At3g20790, NAD(P)-binding Rossmann-fold superfamily protein, Arabidopsis thaliana

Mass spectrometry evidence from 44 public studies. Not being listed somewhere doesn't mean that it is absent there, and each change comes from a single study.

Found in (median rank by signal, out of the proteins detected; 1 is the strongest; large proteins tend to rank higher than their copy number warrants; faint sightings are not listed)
* cell suspension culture	#1000 of 4800 (1 study)
* seed	#1800 of 7800 (1 study)
* rosette	#1400 of 3800 (3 studies, 1200 to 1900)
* seedling	#1900 of 4700 (13 studies, middle half 1800 to 2300)
* dry seed	#1500 of 2800 (1 study)
* root	#2400 of 7100 (4 studies, 1700 to 3400)
* shoot	#2000 of 4800 (4 studies, 1200 to 2200)
* cultured cells	#1700 of 3500 (3 studies, 1500 to 2500)
* leaf epidermis	#1800 of 3700 (1 study)
* leaf epidermis (Arabidopsis thaliana with Fusarium graminearum)	#1800 of 3600 (1 study)
* leaf	#1700 of 3100 (6 studies, 960 to 2300)
* whole plant	#2300 of 4600 (5 studies, 1600 to 2800)
* seedling (Arabidopsis thaliana with Actinacidiphila cocklensis)	#1600 of 2400 (1 study)
* mature pollen	#2600 of 3700 (1 study)

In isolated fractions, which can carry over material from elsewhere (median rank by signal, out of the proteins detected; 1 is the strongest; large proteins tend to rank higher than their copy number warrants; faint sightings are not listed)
* cell suspension culture, soluble fraction	#720 of 6000 (1 study)
* hypocotyl, cytosol	#830 of 2900 (1 study)
* seed, monosomes	#1300 of 6300 (1 study)
* seed, polysomes	#1500 of 5300 (1 study)

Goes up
* 3-day-old Arabidopsis thaliana seedlings | bpg2-2 mutant vs wild type | 2.6-fold (n=3)
* 3-day-old Arabidopsis thaliana seedlings | heterozygous uS10c deletion vs wild type | 3.2-fold (n=3)
* 3-day-old Arabidopsis thaliana seedlings | bpg2 mutant with heterozygous uS10c deletion vs wild type | 2.9-fold (n=3)
* seedlings of Arabidopsis thaliana Col-0 | 150 mM NaCl for 2 days vs untreated, in Col-0 | 1.7-fold (n=3)

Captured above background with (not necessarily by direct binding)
* streptavidin pull-downs from roots of Arabidopsis thaliana seedlings fed biotin | CASP1-TurboID vs plasma membrane TurboID (SYP122) | 5.7-fold (n=3)